**Proteins of hemocytes from partially fed female Ixodes ricinus ticks**

Hemolymph was collected from the cut legs of adult female Ixodes ricinus ticks fed on guinea pigs for five days, pooled from several females per sample. The circulating blood cells of the tick, the hemocytes, were pelleted by low-speed centrifugation and lysed in a urea buffer. Tick hemocytes take part in phagocytosis and the production of antimicrobial peptides.

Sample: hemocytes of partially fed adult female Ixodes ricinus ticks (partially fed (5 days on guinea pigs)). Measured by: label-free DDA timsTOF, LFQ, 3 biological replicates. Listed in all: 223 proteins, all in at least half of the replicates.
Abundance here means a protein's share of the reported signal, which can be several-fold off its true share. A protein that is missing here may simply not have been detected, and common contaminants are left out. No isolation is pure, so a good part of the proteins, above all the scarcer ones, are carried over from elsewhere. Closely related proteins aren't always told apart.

Putative pgfg repeat protein (A0A0K8RHD9): 96000 ppm; Putative microplusin (A0A0K8RHV4): 62000 ppm; Putative glycine rich protein (A0A0K8RL09): 54000 ppm; Putative 8.9 kDa protein (A0A0K8RIZ7): 47000 ppm; Putative extracellular matrix protein slit (A0A147BTZ8): 27000 ppm; Secreted protein (A0A147BG64): 26000 ppm; Putative alpha crystallins (V5HGY8): 23000 ppm; Putative chorion peroxidase (V5GG88): 22000 ppm; Putative secreted protein (V5H5D1): 20000 ppm.
Superoxide dismutase (A0A147BGH0): 18000 ppm; Putative microplusin (A0A131Y8T5): 17000 ppm; Putative secreted protein (A0A131Y5T9): 15000 ppm; Putative secreted protein (A0A147BFF6): 15000 ppm; Alpha-2-macroglobulin 2 splicing variant 1 (A0A6B0VH44): 14000 ppm; Putative ml domain protein (V5H0R1): 12000 ppm; Putative glycine-rich cell wall structural protein 1.0 (A0A6B0UXI2): 12000 ppm; Putative trypsin (V5ICJ5): 12000 ppm; Fructose-bisphosphate aldolase (A0A0K8RL54): 11000 ppm.
Putative transforming growth factor beta induced (A0A0K8R8B8): 9400 ppm; Putative glycine rich protein (A0A0K8RPW2): 9100 ppm; Putative cytotoxin-like protein (A0A0K8R7N7): 9100 ppm; Peptidyl-prolyl cis-trans isomerase (ppiA): 8700 ppm; Ricinusin (Q2XQV3): 8600 ppm; Putative ciboulot (A0A0K8RIY6): 8300 ppm; Putative dosage compensation complex subunit mle (V5IH29): 8200 ppm; Alpha-2-macroglobulin 1 splicing variant 1 (B8R3M2): 8000 ppm; Putative preprodefensin 2 (A0A6B0U447): 7200 ppm.
Actin (act): 7000 ppm; Putative cathepsin l-like cysteine proteinase b (A0A0K8REA0): 6900 ppm; Putative conserved secreted protein (A0A6B0V8H2): 6700 ppm; 10 kDa heat shock protein, mitochondrial (V5HMV9): 6400 ppm; ATP synthase subunit d, mitochondrial (A0A0K8RB29): 6300 ppm; Putative 60 kDa heat shock protein mitochondrial (V5HJX1): 6300 ppm; Putative salivary protein antigen p23 (A0A0K8RKR7): 6100 ppm; Putative secreted salivary protein (A0A131YAL8): 5600 ppm; Putative hemolectin (A0A6B0VH70): 5600 ppm.
Putative secreted protein pk-4 (V5HYT6): 5400 ppm; Putative glycine proline-rich secreted proteinglycine proline-rich secreted protein (A0A147BWQ9): 5400 ppm; Antithrombin-III (A0A131XX34): 5100 ppm; Putative secreted protein (A0A6B0ULW0): 5100 ppm; Putative microplusin (A0A6B0US26): 5000 ppm; Putative kazal-type serine protease inhibitor domain protein (V5HAZ7): 4900 ppm; Putative conserved secreted protein (V5GXF3): 4800 ppm; Uncharacterized protein (V5HGF3): 4500 ppm; Putative glycine rich protein (A0A147BV67): 4500 ppm.
Putative ml domain protein (A0A0K8RGW6): 4400 ppm; Uncharacterized protein (V5HMH9): 4200 ppm; Putative heat shock 70 kDa protein 5 (A0A0K8RIU3): 4000 ppm; Glutamine synthetase (V5HHJ9): 3900 ppm; ATP synthase subunit e, mitochondrial (A0A0K8RES3): 3800 ppm; Superoxide dismutase (A0A0K8RHC8): 3800 ppm; Putative dosage compensation complex subunit mle (V5HP88): 3800 ppm; Putative til domain protein (A0A0K8RN57): 3700 ppm; Putative two thyropin domains protein (A0A0K8R9C4): 3700 ppm.
Putative 70 kDa heat shock protein (A0A6B0V0Q5): 3300 ppm; Hemelipoglyco-carrier protein CP3 (cp3): 3200 ppm; Putative hemolectin (A0A147BG35): 3200 ppm; Profilin (A0A131Y447): 3100 ppm; Putative grp-3 322 glycine rich family (V5H0H2): 3000 ppm; Tubulin beta chain (A0A0K8RBZ1): 2800 ppm; Putative til domain protein (A0A0K8RMJ2): 2800 ppm; Putative macrophage migration inhibitory factor (A0A0K8RC31): 2800 ppm; Putative myosin class v heavy chain (V5I3C9): 2700 ppm.
Putative atp synthase h+ transporting mitochondrial f1 complex delta subunit (A0A0K8R9I0): 2400 ppm; Putative fatty acid-binding protein fabp (A0A0K8RLE6): 2400 ppm; Putative catalytically inactive chitinase-like lectins (V5ICA0): 2400 ppm; Putative vitellogenin (A0A6B0VFW3): 2300 ppm; Transgelin (A0A0K8RAJ7): 2300 ppm; Putative cellular response to hypoxia (V5H035): 2200 ppm; Cuticle protein (Q9GP09): 2200 ppm; Putative til domain protein (A0A0K8RNV1): 2200 ppm; Putative secreted protein (A0A0K8RGN8): 2200 ppm.
Putative til domain protein (A0A0K8R5W5): 2200 ppm; Putative neuropeptide-like protein 29 (V5I4D4): 2100 ppm; Putative secreted protein (A0A0K8RKZ7): 2100 ppm; Putative elongation factor 1-beta (A0A131XUJ4): 2000 ppm; Putative rna-binding protein musashi/mrna cleavage and polyadenylation factor i complex (A0A0K8RMV5): 2000 ppm; Histone H2A (A0A0K8RIJ1): 1900 ppm; Putative cytotoxin-like protein (A0A0K8R9N2): 1900 ppm; Putative vitellogenin-b (A0A090X7E6): 1800 ppm; Putative vitellogenin-b (V5ICY8): 1800 ppm.
40S ribosomal protein S12 (A0A0K8RHY9): 1700 ppm; Putative latency-associated nuclear antigen (A0A147BFZ7): 1600 ppm; Putative secreted protein (V5HC68): 1500 ppm; Histone H2B (V5I1T0): 1500 ppm; Translationally-controlled tumor protein homolog (A0A0K8R9F2): 1500 ppm; Cytochrome c oxidase polypeptide Va (A0A131Y3G2): 1500 ppm; ATP synthase subunit beta (A0A131XZ18): 1500 ppm; Putative 60s acidic ribosomal protein p1 (V5HZT0): 1400 ppm; Complex I-15 kDa (A0A0K8R549): 1400 ppm.
Nucleoside diphosphate kinase (A0A0K8R3L7): 1400 ppm; Putative vitellogenin-2 (A0A6B0VGF6): 1400 ppm; Putative conserved secreted protein (A0A6B0URI0): 1300 ppm; Putative secreted salivary gland peptide (A0A131XVU7): 1300 ppm; Putative salivary kunitz domain protein (A0A0K8RPG2): 1300 ppm; Putative tick serine protease (A0A147BU44): 1200 ppm; ATP synthase subunit alpha (A0A0K8R485): 1200 ppm; Putative is4 protein (A0A0K8R950): 1200 ppm; Putative tho complex subunit 4 (V5HQ82): 1200 ppm.
Putative grp-3 498 glycine rich family (V5HCT7): 1200 ppm; Putative secreted protein (A0A131Y9K3): 1200 ppm; Putative erythrocyte membrane protein 1 (V5IEY6): 1200 ppm; Putative 8.9 kDa protein (A0A6B0UF47): 1100 ppm; Putative glutaredoxin (A0A0K8RKK9): 1100 ppm; Putative cathepsin b (A0A0K8RDY9): 1100 ppm; Elongation factor 1-alpha (EF1alpha): 1100 ppm; Putative serine proteinase inhibitor (A0A147BPH4): 1100 ppm; Putative secreted protein (A0A6B0ULH8): 1100 ppm.
Putative vitellogenin (A0A090XDX7): 1100 ppm; Putative heat shock cognate 70 isoform 1 (A0A0K8R9H1): 1000 ppm; Metalloendopeptidase (V5HE54): 1000 ppm; Putative 3-oxoacyl coa thiolase (A0A6B0VB81): 1000 ppm; Putative microplusin (A0A0K8RDE7): 960 ppm; Putative serine protease (A0A0K8R5S7): 950 ppm; Putative heat shock 70 kDa protein (A0A0K8RIK6): 920 ppm; C3 complement component 1 (A0A7L9DI94): 910 ppm; Putative translation initiation factor 5b eif-5b (A0A131Y476): 890 ppm.
Putative toll-like receptor 9 (A0A131Y879): 890 ppm; Putative salivary cystatin (A0A6B0USA3): 880 ppm; Putative glutathione peroxidase (A0A090X8N3): 850 ppm; Putative actin depolymerizing factor (A0A0K8RLA6): 840 ppm; Putative hsp90 co-chaperone p23 (A0A147BGB5): 830 ppm; Putative kunitz-type proteinase inhibitor 5 ii (V5IHM4): 830 ppm; Putative tropomyosin (V5I1U7): 820 ppm; CLIP domain-containing serine protease (A0A0K8R7L0): 780 ppm; 40S ribosomal protein S20 (A0A0K8RBF2): 770 ppm.
Structural constituent of cuticle (Q9GP11): 760 ppm; Putative secreted protein (A0A131Y8X2): 760 ppm; Putative histone h1 (A0A0K8RAB8): 750 ppm; RRM domain-containing protein (A0A131XUM8): 750 ppm; Putative histone (A0A131Y6E8): 740 ppm; Putative cuticle protein (A0A6B0V607): 730 ppm; Putative salivary protein antigen p23 (A0A0K8RLA1): 690 ppm; Putative ribosomal protein s19 (A0A0K8RAB2): 690 ppm; Vesicle-fusing ATPase (A0A147BV70): 690 ppm.
Putative translation elongation factor 2 (A0A131XQ15): 680 ppm; Putative secreted protein (V5H4E2): 640 ppm; Putative til domain protein (A0A0K8RDJ4): 640 ppm; Beta-N-acetylhexosaminidase (V5GL09): 630 ppm; Putative secreted protein (V5GPJ8): 620 ppm; Putative cuticle protein (A0A6B0V767): 620 ppm; Putative muscle lim protein isoform a isoform (A0A0K8R6Q5): 590 ppm; Putative 60s ribosomal protein l24 (A0A0K8R9L3): 570 ppm; Prokineticin domain-containing protein (A0A147BRC8): 560 ppm.
Peptidyl-prolyl cis-trans isomerase (A0A0K8R9U9): 560 ppm; Putative chymotrypsin inhibitor (V5IDG5): 530 ppm; Putative heat shock protein 105 kDa (V5IFH4): 520 ppm; Mialostatin (V5H924): 500 ppm; Putative cytochrome c oxidase polyprotein vb (V5HPF7): 500 ppm; Putative cytochrome c (A0A0K8RCH0): 490 ppm; Phospholipase A(2) (V5H8N1): 490 ppm; Protein disulfide-isomerase (A0A0K8R4G9): 480 ppm; Antithrombin-III (A0A0K8RPE8): 480 ppm.
40S ribosomal protein S6 (A0A0K8RFJ9): 480 ppm; Peptidylprolyl isomerase (A0A0K8R6E3): 460 ppm; Putative family u69 unassigned peptidase (A0A6B0V1G2): 440 ppm; Clathrin light chain (A0A131XWC4): 440 ppm; Secreted protein (A0A147BH40): 430 ppm; Protein disulfide-isomerase (A0A0K8R3S4): 400 ppm; Putative hu li tai shao (V5HES7): 400 ppm; Putative enoyl-coa hydratase (A0A131Y0D6): 400 ppm; Cathepsin C (A8D0K2): 390 ppm.
Putative vitellogenin-b (A0A131XZV3): 390 ppm; Transgelin (A0A0K8RI56): 390 ppm; CLIP domain-containing serine protease (A0A6B0VCW1): 390 ppm; Putative far upstream element fuse binding protein 1 (V5HJL9): 380 ppm; Putative ubiquitin-conjugating enzyme e2 (A0A0K8RBW6): 370 ppm; Putative thioredoxin peroxidase (A0A131Y732): 370 ppm; Putative secreted protein (A0A0K8RPW4): 370 ppm; Histone H3 (H3F3A): 370 ppm; Calreticulin (A0A0K8RN83): 360 ppm.
Iripin-5 (A0A0K8RJ89): 360 ppm; Putative 8.9 kDa protein (A0A0K8R5L3): 350 ppm; Putative microplusin (A0A0K8RJT0): 350 ppm; Putative 3-ketoacyl-coa thiolase mitochondrial (A0A131XWM5): 350 ppm; Putative glycolate oxidase (A0A147BC47): 340 ppm; Protein disulfide-isomerase (A0A0K8RJV4): 330 ppm; Putative heteroproteinous nuclear ribonucleoprotein u-like 1 (V5I066): 320 ppm; Putative rna-binding protein lark (A0A0K8RHH1): 320 ppm; Putative hemolectin (V5IDP9): 310 ppm.
Putative vitellogenin-1 (V5H340): 290 ppm; Putative heat shock protein (A0A0K8RE86): 280 ppm; Putative ef-hand domain family member d2 (A0A0K8RMK1): 270 ppm; Putative salivary cystatin (A0A0K8RAV8): 270 ppm; Putative peptidase inhibitor (A0A147BGU4): 270 ppm; Putative mucin (A0A147BG78): 260 ppm; Putative plasminogen activator inhibitor 1 rna-binding protein (A0A6B0VC84): 250 ppm; Putative copper chaperone atox1 aedes aegypti copper chaperone atox1 (A0A0K8R7L2): 250 ppm; Putative vitellogenin-2 (A0A147BPL2): 250 ppm.
Putative dna-bridging protein baf (A0A0K8RMT2): 230 ppm; Putative collagen alpha chain type iv (V5ICX9): 230 ppm; Putative glycine rich protein (A0A147BEK8): 230 ppm; Putative aldehyde dehydrogenase (A0A131Y0J3): 220 ppm; Putative 40s ribosomal protein s14 (A0A0K8RHL3): 220 ppm; Succinate--CoA ligase (V5HBX7): 210 ppm; Limulus factor C-related multidomain serine protease (A0A076EAZ7): 210 ppm; Putative secreted protein pk-4 (V5HGP9): 210 ppm; Putative lamin (V5IF43): 210 ppm.
Putative secreted protein (A0A090XAZ0): 210 ppm; 60S ribosomal protein L12 (A0A0K8RH73): 210 ppm; Mitochondrial-processing peptidase subunit beta (A0A131XNF3): 200 ppm; Tubulin alpha chain (TUBB): 190 ppm; 40S ribosomal protein S30 (V5HHG8): 180 ppm; Voltage-dependent anion-selective channel protein 3 (A0A0K8RNI3): 170 ppm; Putative xin actin-binding repeat-containing protein 2 (A0A131Y9H4): 170 ppm; Putative alternative splicing factor srp20/9g8 rrm superfamily (A0A0K8RHY4): 160 ppm; Putative precatalytic spliceosome (A0A147BHU0): 150 ppm.
Putative er protein with keel retention signal (A0A0K8RAF0): 150 ppm; Putative cell wall protein (A0A147BBI5): 140 ppm; Putative ras gtpase-activating protein-binding protein 2 (A0A131XSV0): 140 ppm; Electron transfer flavoprotein subunit beta (A0A0K8R783): 140 ppm; Putative salivary selenoprotein (A0A131Y676): 130 ppm; Putative thioredoxin-like protein (A0A0K8RNS1): 130 ppm; NADH-ubiquinone oxidoreductase 75 kDa subunit, mitochondrial (A0A131Y0A6): 110 ppm; Complex III subunit VII (A0A0K8RNJ8): 110 ppm; Putative dna-bridging protein baf (A0A0K8R5J2): 110 ppm.
Putative enoyl-coa hydratase (V5HAH5): 100 ppm; Putative secreted protein (V5HCL8): 87 ppm; Putative ribosomal protein s7 (A0A131Y6P3): 76 ppm; Putative venom vascular endothelial growth factor toxin vammin (A0A6B0UVK5): 75 ppm; Putative mucin-5ac (A0A131Y5U1): 66 ppm; Putative villin headpiece vhp domain-containing protein (V5HIC3): 62 ppm; 60S ribosomal protein L31 (A0A131Y753): 44 ppm.

Antimicrobial peptides such as microplusins, a preprodefensin and ricinusin rank high, alongside many secreted proteins. Cellular proteins such as actin, mitochondrial ATP synthase subunits, chaperonins, a histone and elongation factor 1-alpha also appear. Vitellogenin-2 and the alpha-2-macroglobulins are typical plasma proteins, so part of this list probably comes from plasma that stayed with the cell pellet.